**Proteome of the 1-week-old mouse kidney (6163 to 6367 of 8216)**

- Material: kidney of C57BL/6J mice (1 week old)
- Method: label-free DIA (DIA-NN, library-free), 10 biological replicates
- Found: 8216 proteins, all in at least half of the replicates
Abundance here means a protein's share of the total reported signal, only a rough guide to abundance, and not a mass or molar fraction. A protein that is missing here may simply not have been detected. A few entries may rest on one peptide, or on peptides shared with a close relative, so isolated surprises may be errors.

| gene name | protein | abundance (ppm) | detected in |
| --- | --- | --- | --- |
| Gnl2 | Nucleolar GTP-binding protein 2 | 6.8 | 10/10 |
| Rchy1 | RING finger and CHY zinc finger domain-containing protein 1 | 6.8 | 10/10 |
| Map1a | Microtubule-associated protein 1A | 6.8 | 10/10 |
| Heatr5a | HEAT repeat-containing protein 5A | 6.8 | 10/10 |
| Serpinb8 | Serpin B8 | 6.8 | 10/10 |
| Pithd1 | PITH domain-containing protein 1 | 6.8 | 10/10 |
| Syf2 | Pre-mRNA-splicing factor SYF2 | 6.8 | 10/10 |
| Slc25a23 | Mitochondrial adenyl nucleotide antiporter SLC25A23 | 6.8 | 10/10 |
| Steap4 | Metalloreductase STEAP4 | 6.8 | 10/10 |
| Alg12 | Dol-P-Man:Man(7)GlcNAc(2)-PP-Dol alpha-1,6-mannosyltransferase | 6.8 | 5/10 |
| Zfx | Zinc finger X-chromosomal protein | 6.8 | 10/10 |
| Taf6 | Transcription initiation factor TFIID subunit 6 | 6.8 | 10/10 |
| Epn3 | Epsin-3 | 6.8 | 10/10 |
| Ube3b | Ubiquitin-protein ligase E3B | 6.8 | 10/10 |
| Wdcp | WD repeat and coiled-coil-containing protein | 6.8 | 10/10 |
| Susd1 | Sushi domain-containing 1 | 6.8 | 10/10 |
| Pde5a | cGMP-specific 3',5'-cyclic phosphodiesterase | 6.8 | 10/10 |
| Dolk | Dolichol kinase | 6.8 | 10/10 |
| Tgs1 | Trimethylguanosine synthase | 6.7 | 10/10 |
| Ptpn12 | Tyrosine-protein phosphatase non-receptor type 12 | 6.7 | 10/10 |
| Dda1 | DET1- and DDB1-associated protein 1 | 6.7 | 10/10 |
| Tbc1d22b | TBC1 domain family, member 22B | 6.7 | 8/10 |
| Gm10033 | Predicted gene 10033 | 6.7 | 10/10 |
| Tap1 | Antigen peptide transporter 1 | 6.7 | 9/10 |
| Usp16 | Ubiquitin carboxyl-terminal hydrolase 16 | 6.7 | 10/10 |
| Cc2d1a | Coiled-coil and C2 domain-containing protein 1A | 6.7 | 10/10 |
| Smarcad1 | SWI/SNF-related matrix-associated actin-dependent regulator of chromatin subfamily A containing DEAD/H box 1 | 6.7 | 10/10 |
| Ankrd49 | Ankyrin repeat domain-containing protein 49 | 6.7 | 10/10 |
| Trafd1 | TRAF-type zinc finger domain-containing protein 1 | 6.7 | 8/10 |
| Slc35c1 | GDP-fucose transporter 1 | 6.7 | 10/10 |
| Prrc2b | Protein PRRC2B | 6.7 | 10/10 |
| Afap1l1 | Actin filament-associated protein 1-like 1 | 6.7 | 10/10 |
| Ncoa7 | Nuclear receptor coactivator 7 | 6.7 | 10/10 |
| Mau2 | MAU2 chromatid cohesion factor homolog | 6.7 | 10/10 |
| Tmem209 | Transmembrane protein 209 | 6.7 | 10/10 |
| Q5EBG8 | Uncharacterized protein C1orf50 homolog | 6.7 | 10/10 |
| Klhl9 | Kelch-like protein 9 | 6.7 | 10/10 |
| Neo1 | Neogenin | 6.7 | 10/10 |
| Hkdc1 | Hexokinase HKDC1 | 6.7 | 10/10 |
| Vwf | von Willebrand factor | 6.7 | 10/10 |
| Atp11c | Phospholipid-transporting ATPase 11C | 6.7 | 10/10 |
| Cyp4v2 | Cytochrome P450 4V2 | 6.7 | 8/10 |
| Znrf2 | E3 ubiquitin-protein ligase ZNRF2 | 6.7 | 10/10 |
| Cdk13 | Cyclin-dependent kinase 13 | 6.6 | 10/10 |
| Ndel1 | Nuclear distribution protein nudE-like 1 | 6.6 | 10/10 |
| Vps37b | Vacuolar protein sorting-associated protein 37B | 6.6 | 10/10 |
| Ift25 | Intraflagellar transport protein 25 homolog | 6.6 | 8/10 |
| Tk1 | Thymidine kinase, cytosolic | 6.6 | 10/10 |
| Nos3 | Nitric oxide synthase 3 | 6.6 | 10/10 |
| Fcf1 | rRNA-processing protein FCF1 homolog | 6.6 | 9/10 |
| Galnt7 | N-acetylgalactosaminyltransferase 7 | 6.6 | 10/10 |
| Apom | Apolipoprotein M | 6.6 | 10/10 |
| Sqle | Squalene monooxygenase | 6.6 | 10/10 |
| Med16 | Mediator of RNA polymerase II transcription subunit 16 | 6.6 | 10/10 |
| Adgrl2 | Adhesion G protein-coupled receptor L2 | 6.6 | 10/10 |
| Fbxl15 | F-box/LRR-repeat protein 15 | 6.6 | 10/10 |
| Tysnd1 | Peroxisomal leader peptide-processing protease | 6.6 | 10/10 |
| Stx2 | Syntaxin-2 | 6.6 | 10/10 |
| Hcls1 | Hematopoietic lineage cell-specific protein | 6.6 | 10/10 |
| Tmem229a | Transmembrane protein 229A | 6.6 | 10/10 |
| Stard3nl | STARD3 N-terminal-like protein | 6.5 | 10/10 |
| Wdr44 | WD repeat-containing protein 44 | 6.5 | 10/10 |
| Bst1 | ADP-ribosyl cyclase/cyclic ADP-ribose hydrolase 2 | 6.5 | 10/10 |
| Folh1 | Glutamate carboxypeptidase 2 | 6.5 | 10/10 |
| Polr3d | DNA-directed RNA polymerase III subunit RPC4 | 6.5 | 10/10 |
| Arrdc1 | Arrestin domain-containing protein 1 | 6.5 | 10/10 |
| Cntn1 | Contactin-1 | 6.5 | 10/10 |
| Dhx35 | RNA helicase | 6.5 | 10/10 |
| Evpl | Envoplakin | 6.5 | 10/10 |
| Pdcd2 | Programmed cell death protein 2 | 6.5 | 10/10 |
| Q91Z58 | Uncharacterized protein C6orf132 homolog | 6.5 | 9/10 |
| Tnrc6b | Trinucleotide repeat-containing gene 6B protein | 6.5 | 10/10 |
| Smg1 | Serine/threonine-protein kinase SMG1 | 6.5 | 10/10 |
| Plcb4 | 1-phosphatidylinositol 4,5-bisphosphate phosphodiesterase | 6.5 | 10/10 |
| Primpol | DNA-directed primase/polymerase protein | 6.5 | 10/10 |
| Stxbp5 | Syntaxin-binding protein 5 | 6.5 | 10/10 |
| Kiaa1671 | Uncharacterized protein KIAA1671 | 6.5 | 9/10 |
| Galnt17 | Polypeptide N-acetylgalactosaminyltransferase 17 | 6.5 | 10/10 |
| Rhpn2 | Rhophilin-2 | 6.5 | 9/10 |
| Med29 | Mediator of RNA polymerase II transcription subunit 29 | 6.5 | 10/10 |
| Sim1 | Single-minded homolog 1 | 6.5 | 10/10 |
| Agtr2 | Type-2 angiotensin II receptor | 6.5 | 10/10 |
| Dennd3 | DENN domain-containing protein 3 | 6.5 | 10/10 |
| Gtpbp8 | GTP-binding protein 8 | 6.5 | 10/10 |
| Dicer1 | Endoribonuclease Dicer | 6.5 | 10/10 |
| Srcap | Snf2-related CREBBP activator protein | 6.5 | 10/10 |
| Prim1 | DNA primase small subunit | 6.4 | 10/10 |
| Xpo6 | Exportin-6 | 6.4 | 10/10 |
| Hectd4 | HECT domain E3 ubiquitin protein ligase 4 | 6.4 | 10/10 |
| Lrrc8c | Volume-regulated anion channel subunit LRRC8C | 6.4 | 10/10 |
| Ankle2 | Ankyrin repeat and LEM domain-containing protein 2 | 6.4 | 10/10 |
| Rasa3 | Ras GTPase-activating protein 3 | 6.4 | 10/10 |
| Pvr | Poliovirus receptor | 6.4 | 9/10 |
| Eif4enif1 | Eukaryotic translation initiation factor 4E transporter | 6.4 | 10/10 |
| Ccdc186 | Coiled-coil domain-containing protein 186 | 6.4 | 10/10 |
| Pdf | Peptide deformylase, mitochondrial | 6.4 | 10/10 |
| Bsdc1 | BSD domain-containing protein 1 | 6.4 | 7/10 |
| Macrod2 | ADP-ribose glycohydrolase MACROD2 | 6.4 | 5/10 |
| Kalrn | Kalirin | 6.4 | 10/10 |
| Katnal1 | Katanin p60 ATPase-containing subunit A-like 1 | 6.4 | 9/10 |
| Txndc15 | Thioredoxin domain-containing protein 15 | 6.4 | 9/10 |
| Klhl42 | Kelch-like protein 42 | 6.4 | 10/10 |
| Sap30 | Histone deacetylase complex subunit SAP30 | 6.4 | 10/10 |
| Lmbrd2 | G-protein coupled receptor-associated protein LMBRD2 | 6.4 | 10/10 |
| Nsmce4a | Non-structural maintenance of chromosomes element 4 | 6.4 | 10/10 |
| Fbxo7 | F-box only protein 7 | 6.4 | 8/10 |
| Dlg3 | Disks large homolog 3 | 6.4 | 10/10 |
| Nudt8 | Mitochondrial coenzyme A diphosphatase NUDT8 | 6.4 | 10/10 |
| Npr1 | Atrial natriuretic peptide receptor 1 | 6.4 | 10/10 |
| Dnajc16 | DnaJ homolog subfamily C member 16 | 6.4 | 10/10 |
| Mocs1 | Molybdenum cofactor biosynthesis protein 1 | 6.4 | 10/10 |
| Tesc | Calcineurin B homologous protein 3 | 6.4 | 8/10 |
| Tmem192 | Transmembrane protein 192 | 6.4 | 10/10 |
| Dnajb2 | DnaJ homolog subfamily B member 2 | 6.4 | 9/10 |
| Nmrk1 | Nicotinamide riboside kinase 1 | 6.3 | 10/10 |
| Tyk2 | Non-receptor tyrosine-protein kinase TYK2 | 6.3 | 10/10 |
| Tmem41b | Transmembrane protein 41B | 6.3 | 10/10 |
| Rnasel | 2-5A-dependent ribonuclease | 6.3 | 8/10 |
| Cfap36 | Cilia- and flagella-associated protein 36 | 6.3 | 9/10 |
| Thbs4 | Thrombospondin-4 | 6.3 | 10/10 |
| Sbspon | Somatomedin-B and thrombospondin type-1 domain-containing protein | 6.3 | 10/10 |
| Ccdc88a | Girdin | 6.3 | 10/10 |
| Ncoa1 | Nuclear receptor coactivator 1 | 6.3 | 10/10 |
| Pygo2 | Pygopus 2 | 6.3 | 10/10 |
| Shfl | Shiftless antiviral inhibitor of ribosomal frameshifting protein homolog | 6.3 | 10/10 |
| Riox1 | Ribosomal oxygenase 1 | 6.3 | 10/10 |
| Cox4i2 | Cytochrome c oxidase subunit 4 isoform 2, mitochondrial | 6.3 | 10/10 |
| Cntfr | Ciliary neurotrophic factor receptor subunit alpha | 6.3 | 9/10 |
| Caap1 | Caspase activity and apoptosis inhibitor 1 | 6.3 | 10/10 |
| Ino80c | INO80 complex subunit C | 6.3 | 10/10 |
| Wdr55 | WD repeat-containing protein 55 | 6.3 | 10/10 |
| Csnk1g1 | Casein kinase I isoform gamma-1 | 6.3 | 10/10 |
| Slc2a4 | Solute carrier family 2, facilitated glucose transporter member 4 | 6.3 | 10/10 |
| Tmem59 | Transmembrane protein 59 | 6.3 | 10/10 |
| Shank2 | SH3 and multiple ankyrin repeat domains protein 2 | 6.3 | 7/10 |
| Fyn | Tyrosine-protein kinase Fyn | 6.3 | 9/10 |
| Snx24 | Sorting nexin-24 | 6.3 | 10/10 |
| Cyp4f14 | Leukotriene-B4 omega-hydroxylase 3 | 6.3 | 9/10 |
| Rbsn | Rabenosyn-5 | 6.3 | 10/10 |
| Slc13a2 | Solute carrier family 13 member 2 | 6.3 | 10/10 |
| Atn1 | Atrophin-1 | 6.2 | 6/10 |
| Steep1 | STING ER exit protein | 6.2 | 10/10 |
| Ssbp3 | Single-stranded DNA-binding protein 3 | 6.2 | 7/10 |
| Kin | DNA/RNA-binding protein KIN17 | 6.2 | 10/10 |
| Myo10 | Unconventional myosin-X | 6.2 | 10/10 |
| Jmy | Junction-mediating and -regulatory protein | 6.2 | 10/10 |
| Yeats2 | YEATS domain-containing protein 2 | 6.2 | 10/10 |
| Wdr81 | WD repeat-containing protein 81 | 6.2 | 10/10 |
| Fam83h | Protein FAM83H | 6.2 | 10/10 |
| Suz12 | Polycomb protein Suz12 | 6.2 | 10/10 |
| Pacs2 | Phosphofurin acidic cluster sorting protein 2 | 6.2 | 10/10 |
| Pex10 | Peroxisome biogenesis factor 10 | 6.2 | 9/10 |
| Phlda3 | Pleckstrin homology-like domain family A member 3 | 6.2 | 10/10 |
| Dipk2a | Divergent protein kinase domain 2A | 6.2 | 10/10 |
| Itpkb | Kinase | 6.2 | 10/10 |
| Lats1 | Serine/threonine-protein kinase LATS1 | 6.2 | 10/10 |
| Prkrip1 | PRKR-interacting protein 1 | 6.2 | 10/10 |
| Med14 | Mediator of RNA polymerase II transcription subunit 14 | 6.2 | 10/10 |
| Gpihbp1 | Glycosylphosphatidylinositol-anchored high density lipoprotein-binding protein 1 | 6.2 | 7/10 |
| Ctdspl | CTD small phosphatase-like protein | 6.2 | 8/10 |
| P33monox | Putative monooxygenase p33MONOX | 6.2 | 10/10 |
| Thbs3 | Thrombospondin-3 | 6.2 | 7/10 |
| Fchsd2 | F-BAR and double SH3 domains protein 2 | 6.2 | 10/10 |
| Eral1 | GTPase Era, mitochondrial | 6.2 | 10/10 |
| Ferry3 | FERRY endosomal RAB5 effector complex subunit 3 | 6.2 | 10/10 |
| Nfkbia | NF-kappa-B inhibitor alpha | 6.2 | 9/10 |
| Arhgap28 | Rho GTPase-activating protein 28 | 6.2 | 10/10 |
| Alg1 | Chitobiosyldiphosphodolichol beta-mannosyltransferase | 6.2 | 10/10 |
| Gna12 | Guanine nucleotide-binding protein subunit alpha-12 | 6.2 | 10/10 |
| Wfdc2 | WAP four-disulfide core domain protein 2 | 6.2 | 10/10 |
| Ltv1 | Protein LTV1 homolog | 6.2 | 10/10 |
| Wars2 | Tryptophan--tRNA ligase, mitochondrial | 6.1 | 10/10 |
| Ube2j1 | Ubiquitin-conjugating enzyme E2 J1 | 6.1 | 10/10 |
| Rrp8 | Ribosomal RNA-processing protein 8 | 6.1 | 10/10 |
| Smg6 | Telomerase-binding protein EST1A | 6.1 | 10/10 |
| Ptpn21 | Tyrosine-protein phosphatase non-receptor type 21 | 6.1 | 10/10 |
| Alg6 | Dolichyl pyrophosphate Man9GlcNAc2 alpha-1,3-glucosyltransferase | 6.1 | 10/10 |
| Fiz1 | Flt3-interacting zinc finger protein 1 | 6.1 | 10/10 |
| Ptpn14 | Tyrosine-protein phosphatase non-receptor type 14 | 6.1 | 10/10 |
| Trim12c | Tripartite motif-containing 12C | 6.1 | 10/10 |
| Shd | SH2 domain-containing adapter protein D | 6.1 | 9/10 |
| Med27 | Mediator of RNA polymerase II transcription subunit 27 | 6.1 | 9/10 |
| Plxna4 | Plexin-A4 | 6.1 | 7/10 |
| Rftn1 | Raftlin | 6.1 | 10/10 |
| Fli1 | Friend leukemia integration 1 transcription factor | 6.1 | 10/10 |
| Wnt5a | Protein Wnt-5a | 6.1 | 10/10 |
| Gas6 | Growth arrest-specific protein 6 | 6.1 | 10/10 |
| Slc2a5 | Solute carrier family 2, facilitated glucose transporter member 5 | 6.1 | 10/10 |
| Armt1 | Damage-control phosphatase ARMT1 | 6.1 | 10/10 |
| Dusp28 | Dual specificity phosphatase 28 | 6.1 | 8/10 |
| Brpf3 | Bromodomain and PHD finger-containing protein 3 | 6.1 | 10/10 |
| Dennd1a | DENN domain-containing protein 1A | 6.1 | 9/10 |
| Mogat2 | 2-acylglycerol O-acyltransferase 2 | 6.1 | 10/10 |
| Cebpz | CCAAT/enhancer-binding protein zeta | 6.1 | 9/10 |
| Cln6 | Ceroid-lipofuscinosis, neuronal 6 | 6.1 | 10/10 |
| Dph2 | 2-(3-amino-3-carboxypropyl)histidine synthase subunit 2 | 6.1 | 10/10 |
| Mtpap | Poly(A) RNA polymerase, mitochondrial | 6.1 | 10/10 |
| Agap3 | Arf-GAP with GTPase, ANK repeat and PH domain-containing protein 3 | 6.1 | 10/10 |
| Osbpl5 | Oxysterol-binding protein-related protein 5 | 6.1 | 10/10 |
| Tor2a | Torsin-2A | 6.1 | 10/10 |
| Bltp3b | Bridge-like lipid transfer protein family member 3B | 6.1 | 10/10 |
| Crtc2 | CREB-regulated transcription coactivator 2 | 6 | 8/10 |
| Wrn | Bifunctional 3'-5' exonuclease/ATP-dependent helicase WRN | 6 | 6/10 |
| Mark4 | MAP/microtubule affinity-regulating kinase 4 | 6 | 10/10 |
| Tmem259 | Membralin | 6 | 10/10 |